CNAG_02935 (Malonic semialdehyde reductase) in Cryptococcus neoformans

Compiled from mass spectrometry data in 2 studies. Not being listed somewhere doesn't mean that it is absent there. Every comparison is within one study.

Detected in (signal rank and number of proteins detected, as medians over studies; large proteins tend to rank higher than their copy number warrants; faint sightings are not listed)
- cultured cells  #1400 of 3400 (2 studies, 1200 to 1600)

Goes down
- latent isolate UgCl223 vs reference strain KN99α — Cryptococcus neoformans serotype A strains cultured in YPD broth — 1.9-fold (n=4)
- hypervirulent isolate UgCl422 vs reference strain KN99α — Cryptococcus neoformans serotype A strains cultured in YPD broth — 2.7-fold (n=4)